# BC005624 (Splicing factor C9orf78 homolog), Mus musculus

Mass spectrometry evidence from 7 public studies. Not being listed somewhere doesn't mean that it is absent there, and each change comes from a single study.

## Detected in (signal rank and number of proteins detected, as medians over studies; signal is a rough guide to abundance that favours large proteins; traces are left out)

Hepa 1-6 cells — #1000 of 4500 (1 study)
ML-1 cells — #1900 of 7000 (1 study)
left ventricle — #3400 of 4900 (1 study)
Th17 cells — #4100 of 6000 (1 study)

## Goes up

valinomycin vs vehicle, in mouse NIH-3T3 fibroblasts: 48x (n=3)

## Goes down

serum/LIF steady state vs 2iL ground state, in mouse E14Tg2a embryonic stem cells: 2.1x (n=3)
2iL to serum/LIF for 1 day vs 2iL, in mouse E14Tg2a embryonic stem cells: 1.5x (n=3)
2iL to serum/LIF for 3 days vs 2iL, in mouse E14Tg2a embryonic stem cells: 1.6x (n=3)
valinomycin with oleic acid vs valinomycin alone, in mouse NIH-3T3 fibroblasts: quantified only in Valinomycin (n=3)